## Homo sapiens LSM14A Protein LSM14 homolog A (entries 1 to 247 of 742)

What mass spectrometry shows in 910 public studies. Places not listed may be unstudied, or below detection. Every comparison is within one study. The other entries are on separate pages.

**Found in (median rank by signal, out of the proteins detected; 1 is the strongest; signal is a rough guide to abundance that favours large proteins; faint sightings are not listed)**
* iPSC-derived retinal pigment epithelium	#460 of 7600 (1 study)
* telencephalic organoids	#590 of 5900 (1 study)
* neural stem cells	#990 of 8400 (2 studies, 880 to 1100)
* germinal vesicle oocytes	#850 of 6000 (1 study)
* neurons	#880 of 5800 (1 study)
* KCNR cells	#1200 of 8700 (1 study)
* SEM cells	#1100 of 8100 (1 study)
* HMy2.C1R cells	#1100 of 7700 (1 study)
* stem cell-derived cerebral organoids	#980 of 5600 (1 study)
* BLM cells	#1200 of 7700 (1 study)
* LP-1 cells	#1200 of 8100 (1 study)
* MAST109 cells	#1300 of 8700 (1 study)
* KMS-34 cells	#930 of 4700 (1 study)
* SET-2 cells	#1100 of 5900 (1 study)
* double-positive cells	#1000 of 5800 (1 study)
* SK-MEL-147 cells	#1200 of 8000 (1 study)
* Merkel cell carcinoma xenograft tumor (Homo sapiens with Mus musculus)	#1500 of 11000 (1 study)
* HEL cells	#1100 of 5500 (1 study)
* VCaP cells	#1100 of 6300 (2 studies, 700 to 1600)
* Mast97 cells	#1400 of 8700 (1 study)
* KG-1a cells	#1200 of 6000 (1 study)
* OPM-2 cells	#1400 of 8100 (1 study)
* A549-ACE2 cells (Homo sapiens with Severe acute respiratory syndrome-related coronavirus)	#1200 of 5700 (1 study)
* SW1990 cells	#1400 of 7000 (1 study)
* D283 Med cells	#1700 of 9600 (1 study)
* RCC4 cells	#1400 of 6300 (1 study)
* B cells	#920 of 2900 (3 studies, 660 to 2600)
* NT2-D1 cells	#1200 of 4800 (1 study)
* UT-7 cells	#1300 of 5900 (1 study)
* OCI-AML2 cells	#1300 of 5200 (2 studies, 740 to 1800)
* 2-cell embryo	#1400 of 6100 (1 study)
* bone marrow plasma cells	#1200 of 4900 (2 studies, 1200 to 1300)
* T-REx-293 cells	#1500 of 7100 (2 studies)
* neural progenitor cells	#1300 of 5700 (5 studies, 680 to 1700)
* neuroblastoma cells	#1100 of 3800 (1 study)
* Flp-In T-REx 293 cells	#1600 of 8300 (1 study)
* H460 cells	#1500 of 6500 (1 study)
* EOL-1 cells	#1400 of 5900 (1 study)
* A549-hACE2 cells (Homo sapiens with Severe acute respiratory syndrome coronavirus 2)	#1500 of 6700 (1 study)
* Jurkat cells	#1500 of 6500 (15 studies, middle half 1400 to 1900)
* Ishikawa cells	#1400 of 5400 (2 studies, 790 to 1900)
* LUHMES cells	#1300 of 4700 (2 studies, 920 to 1600)
* A549-hACE2 cells	#1500 of 6700 (1 study)
* QBI-293 cells	#1600 of 7000 (1 study)
* LM3 cells	#1400 of 5300 (1 study)
* MM.1S cells	#1400 of 5600 (8 studies, middle half 1400 to 1800)
* HEK293 Flp-In cells	#1800 of 8400 (1 study)
* C-28/I2 cells	#1200 of 3800 (1 study)
* HEL92.1.7 cells	#1500 of 5800 (1 study)
* OVCAR-3 cells	#1700 of 7300 (3 studies, 1000 to 3000)
* HEK293 cells	#1500 of 6100 (43 studies, middle half 1200 to 2000)
* Ramos cells	#1500 of 5500 (4 studies, 960 to 1800)
* iPSC-derived cardiomyocyte differentiation culture	#1300 of 4400 (1 study)
* trophectoderm-like cells	#1800 of 8600 (1 study)
* T-ALL cells	#1400 of 4800 (2 studies, 680 to 2100)
* H1944 cells	#1000 of 2700 (1 study)
* HPB-ALL cells	#1200 of 3200 (1 study)
* NCI-H1975 cells	#1800 of 7900 (1 study)
* LS180 cells	#2100 of 11000 (1 study)
* CCRF-CEM cells	#1200 of 3600 (1 study)
* metastatic pancreatic ductal adenocarcinoma tumor	#1700 of 7000 (1 study)
* KG-1 cells	#1600 of 6000 (1 study)
* gastric cancer cell lines	#1800 of 7500 (1 study)
* CD8+ CAR-T cells	#1700 of 6400 (1 study)
* SK-MEL-28 cells	#2200 of 11000 (1 study)
* SIG-M5 cells	#1600 of 5800 (1 study)
* H1299 cells	#1800 of 7300 (3 studies, 1200 to 4700)
* Huh7 xenograft tumor (Homo sapiens with Mus musculus)	#1400 of 4400 (1 study)
* ALL-SIL cells	#1200 of 3300 (1 study)
* SU-DIPGXIII cells	#1100 of 2600 (1 study)
* iPSC-derived neural cells	#1900 of 8300 (1 study)
* HAP1 cells	#1800 of 7100 (11 studies, middle half 1500 to 2100)
* embryoid bodies	#1800 of 7200 (1 study)
* LOUCY cells	#1300 of 3600 (1 study)
* A549 cells	#1700 of 6200 (27 studies, middle half 1400 to 2100)
* A549-ACE2 cells (Homo sapiens with Severe acute respiratory syndrome coronavirus 2)	#1600 of 5700 (3 studies, 1200 to 2000)
* HEK293A cells	#1400 of 4400 (1 study)
* KARPAS-45 cells	#1200 of 3400 (1 study)
* P12-ICHIKAWA cells	#1200 of 3300 (1 study)
* prostate cancer organoids	#1800 of 7100 (1 study)
* MV4-11 cells	#1700 of 6300 (6 studies, 360 to 3300)
* SKM-1 cells	#1700 of 6000 (1 study)
* PL-21 cells	#1600 of 5700 (1 study)
* induced pluripotent stem cells	#1900 of 7300 (17 studies, middle half 1600 to 2400)
* PeTa cells	#1300 of 3700 (1 study)
* spleen	#1200 of 3200 (1 study)
* CD4+ T cells	#1900 of 7700 (3 studies, 780 to 2000)
* luminal progenitor cells	#1700 of 5800 (1 study)
* mobilized peripheral blood CD34+ cells	#2000 of 8300 (1 study)
* NLF cells	#1300 of 3600 (1 study)
* A-498 cells	#1600 of 5300 (2 studies, 1500 to 1700)
* HLE-B3 cells	#1500 of 4600 (1 study)
* RS4;11 cells	#1700 of 5800 (1 study)
* A549 cells (Homo sapiens with Severe acute respiratory syndrome coronavirus 2)	#1500 of 4500 (3 studies, 1200 to 1700)
* SH-SY5Y cells	#1900 of 7300 (14 studies, middle half 1600 to 2500)
* B-ALL cells	#950 of 1800 (1 study)
* Kasumi-1 cells	#1500 of 4500 (3 studies, 1500 to 1800)
* HSB-2 cells	#1300 of 3300 (1 study)
* WaGa cells (Homo sapiens with Merkel cell polyomavirus)	#1400 of 4200 (1 study)
* memory T cells	#1700 of 5500 (1 study)
* naive T cells	#1700 of 5400 (1 study)
* intestine	#1100 of 2200 (1 study)
* pluripotent stem cell-derived neurons	#1500 of 4100 (1 study)
* NCI-H292 cells	#1800 of 6000 (1 study)
* tumor pericytes	#1700 of 5600 (1 study)
* aortic endothelial cells	#2100 of 8600 (1 study)
* SD-1 cells	#1700 of 5700 (1 study)
* PEER cells	#1300 of 3400 (1 study)
* MFM223 and MDA-MB-231 cells	#1900 of 6900 (1 study)
* HCT-15 cells	#1800 of 5900 (2 studies, 1500 to 2000)
* MOLM-13 cells	#2000 of 7600 (2 studies, 1400 to 2600)
* A549-ACE2 cells	#1700 of 5700 (3 studies, 1300 to 1900)
* kidney organoids	#1400 of 3800 (2 studies, 1300 to 1600)
* KBM-7 cells	#2000 of 7500 (1 study)
* RC-K8 cells	#2100 of 7800 (1 study)
* TIG-3 cells	#1900 of 6700 (1 study)
* CD4+CCR6+ T cells	#1600 of 5000 (1 study)
* pluripotent stem cells	#1800 of 5600 (1 study)
* MM6 cells	#1800 of 5900 (1 study)
* NIH:OVCAR-3 cells	#1600 of 4900 (1 study)
* OVSAHO cells	#1700 of 5000 (1 study)
* cervical squamous cell carcinoma cells	#1900 of 6300 (1 study)
* NBL-S cells	#1500 of 3900 (1 study)
* mammary xenograft tumor (Homo sapiens with Mus musculus)	#2100 of 8100 (1 study)
* K562 cells	#1900 of 6200 (20 studies, middle half 1700 to 2400)
* MOLT-4 cells	#1800 of 5600 (2 studies, 1500 to 2000)
* high-grade glioma	#1600 of 4600 (1 study)
* U937 cells	#1800 of 5800 (5 studies, 1300 to 2500)
* H9 embryonic stem cells	#1600 of 4600 (1 study)
* Flp-In 293 cells	#2100 of 7700 (1 study)
* DKFZ-BT40 cells	#1800 of 5600 (1 study)
* lung endothelial cells	#2200 of 8500 (1 study)
* OE33 cells	#1600 of 4600 (2 studies, 1400 to 1800)
* iPSC-derived cardiomyocytes	#1900 of 6200 (5 studies, 1300 to 2700)
* brain endothelial cells	#2200 of 8500 (1 study)
* SW48 cells	#1400 of 3400 (1 study)
* A549 cells (Homo sapiens with Human adenovirus C serotype 5)	#1800 of 5600 (1 study)
* H1688 cells	#1100 of 2200 (1 study)
* SW480 cells	#2000 of 6900 (7 studies, 1100 to 4300)
* ME-1 cells	#1800 of 5800 (1 study)
* LNCaP AI cells	#2000 of 6700 (1 study)
* LPS141 cells	#2000 of 6600 (1 study)
* MOLT-16 cells	#1400 of 3400 (1 study)
* liver endothelial cells	#2200 of 8400 (1 study)
* SUP-T1 cells	#1300 of 2700 (2 studies, 1200 to 1300)
* T cells	#1600 of 4000 (5 studies, 1200 to 1800)
* SW620 cells	#2000 of 6700 (4 studies, 1500 to 4300)
* kidney endothelial cells	#2300 of 8500 (1 study)
* WM239A cells	#2100 of 7200 (1 study)
* lung adenocarcinoma cells	#2100 of 7100 (2 studies, 1700 to 2500)
* Panc 10.05 cells	#1800 of 5500 (1 study)
* mesenchymal stem cells	#2000 of 6300 (3 studies, 1800 to 2300)
* AC16 cells	#2000 of 6500 (2 studies, 1900 to 2100)
* melanoma	#2100 of 7300 (3 studies, 1800 to 4700)
* SaOS-2 cells	#2100 of 7000 (1 study)
* hTERT RPE-1 cells	#2100 of 7100 (3 studies, 1300 to 3000)
* induced regulatory T cells	#1500 of 3500 (1 study)
* aortic smooth muscle cells	#1800 of 5300 (1 study)
* iPSC-derived neurons	#2100 of 6800 (6 studies, 1300 to 2700)
* DU145 cells	#2000 of 6200 (2 studies, 1800 to 2200)
* BT-474 cells	#2000 of 6100 (3 studies, 1800 to 2300)
* CHME3 cells	#1500 of 3800 (1 study)
* KURAMOCHI cells	#1800 of 5100 (1 study)
* bone marrow reticulocytes	#1100 of 1700 (1 study)
* Burkitt lymphoma tumor	#1800 of 4900 (1 study)
* ovarian clear cell carcinoma cells	#2000 of 6100 (1 study)
* peripheral blood mononuclear cells	#2000 of 6100 (4 studies, 1500 to 3700)
* cardiac endothelial cells	#2300 of 8400 (1 study)
* C1R cells	#1200 of 2200 (1 study)
* NB4 cells	#2000 of 6000 (1 study)
* HEK293T cells	#1900 of 5600 (38 studies, middle half 1600 to 2400)
* foreskin fibroblasts	#2200 of 7200 (1 study)
* cerebral organoids	#2000 of 5700 (8 studies, middle half 1000 to 2100)
* 1321N1 cells	#2700 of 11000 (1 study)
* myotubes	#1800 of 4800 (1 study)
* umbilical cord blood	#1200 of 2200 (1 study)
* CaOV3 cells	#1800 of 5000 (1 study)
* Ewing sarcoma cells	#2200 of 7300 (1 study)
* OCI-AML5 cells	#2000 of 5900 (1 study)
* iPSC-derived midbrain dopaminergic neurons	#2200 of 6800 (2 studies, 2100 to 2200)
* BE(2)-C cells	#1900 of 5400 (2 studies, 1700 to 2200)
* NCI-H660 cells	#2600 of 9500 (1 study)
* kidney tubular epithelial cells	#2500 of 9200 (1 study)
* patient-derived glioblastoma cells	#1700 of 4100 (1 study)
* colon organoids	#2300 of 7500 (1 study)
* leukemic stem/progenitor cells	#2300 of 7800 (1 study)
* conventional CD4+ T cells	#1400 of 3000 (1 study)
* LS174T cells	#1800 of 4700 (2 studies)
* HUVEC-CS cells	#2000 of 5900 (1 study)
* cultured cancer cells	#2400 of 8300 (1 study)
* blood outgrowth endothelial cells	#2400 of 8300 (1 study)
* endothelial colony forming cells	#2400 of 8300 (1 study)
* AsPC-1 cells	#2200 of 6700 (1 study)
* HFFF2 cells (Homo sapiens with Human betaherpesvirus 5)	#2200 of 6800 (1 study)
* RKO cells	#1900 of 5200 (9 studies, middle half 1600 to 2400)
* PANC-1 and stellate cell co-culture	#1300 of 2200 (1 study)
* A2780 cells	#2300 of 7300 (3 studies, 1700 to 3200)
* Caco-2 cells (Homo sapiens with Severe acute respiratory syndrome coronavirus 2)	#1900 of 5100 (4 studies, 1400 to 2500)
* SK-OV-3 cells	#1900 of 4800 (3 studies, 840 to 2100)
* T24 cells	#2400 of 7700 (2 studies)
* MKL-1 cells (Homo sapiens with Merkel cell polyomavirus)	#1700 of 3900 (1 study)
* fibroblasts (Homo sapiens with Murine respirovirus)	#2300 of 7300 (1 study)
* brain organoids (Homo sapiens with Oropouche virus)	#2000 of 5200 (1 study)
* pancreatic islets	#2000 of 5200 (2 studies, 1200 to 2700)
* Panc-1 cells	#2100 of 5900 (7 studies, 1100 to 4000)
* bronchial epithelial cells	#2000 of 5500 (1 study)
* pancreatic neuroendocrine neoplasm	#2300 of 7000 (1 study)
* CD8+ T cell clones	#1400 of 2800 (1 study)
* LX-2 cells	#2300 of 7300 (2 studies, 1000 to 3600)
* AC16 cells (Homo sapiens with Severe acute respiratory syndrome coronavirus 2)	#1800 of 4400 (1 study)
* PLB-985 cells	#2100 of 5900 (1 study)
* COR-L24 cells	#2500 of 8500 (1 study)
* CD34+ hematopoietic stem/progenitor cells	#2300 of 7000 (1 study)
* EBC-1 cells	#2300 of 7100 (1 study)
* MDA-MB-468 cells	#2000 of 5400 (4 studies, 1500 to 2700)
* IGROV1 cells	#2000 of 5200 (1 study)
* ARPE-19 cells	#2200 of 6600 (2 studies, 1900 to 2500)
* HCT116 cells	#2000 of 5400 (32 studies, middle half 1800 to 2500)
* chronic lymphocytic leukemia cells	#1700 of 3600 (2 studies, 1600 to 1700)
* neural stem cell spheroids	#1400 of 2600 (1 study)
* A673 cells	#2100 of 5900 (2 studies, 1400 to 2800)
* ACHN cells	#1600 of 3400 (1 study)
* SCaBER cells	#2000 of 5400 (1 study)
* Huh7 cells	#2400 of 7500 (8 studies, middle half 2300 to 2700)
* ML-2 cells	#2100 of 5800 (1 study)
* regulatory T cells	#1500 of 3100 (1 study)
* iPSC-derived neuronal cells	#2400 of 7600 (1 study)
* AGS cells	#2000 of 5300 (3 studies, 2000 to 2900)
* RPMI-8226 cells	#2200 of 6200 (2 studies, 2100 to 2200)
* DLD-1 cells	#1900 of 4600 (7 studies, 1400 to 2400)
* esophagus	#2100 of 5800 (3 studies, 1500 to 2500)
* embryonic stem cells	#2400 of 7200 (5 studies, 1900 to 2900)
* valve interstitial cells	#2400 of 7600 (1 study)
* bronchial epithelial cells (Homo sapiens with Severe acute respiratory syndrome-related coronavirus)	#2100 of 5400 (1 study)
* NALM-6 cells	#2500 of 8100 (1 study)
* MCF-7 cells	#2000 of 5000 (25 studies, middle half 1500 to 2400)
* TEX cells	#2300 of 6800 (1 study)
* A549 cells (Homo sapiens with Influenza A virus)	#2400 of 7100 (4 studies, 1800 to 2700)
* CD8+ T cells	#1400 of 2400 (2 studies, 1000 to 1800)
* HCA2 fibroblasts	#1300 of 2000 (1 study)
* activated CD4+ T cells	#1700 of 3400 (1 study)
* hematopoietic stem cells	#1700 of 3500 (1 study)
* T2 cells	#2000 of 4700 (1 study)
* acute myeloid leukemia cells	#1900 of 4300 (1 study)
* lymphoma cell lines	#2700 of 9100 (1 study)
* THP-1 cells (Homo sapiens with Semliki Forest virus)	#2000 of 4900 (1 study)
* SNU-C5 cells (Homo sapiens with Escherichia coli)	#2700 of 9100 (1 study)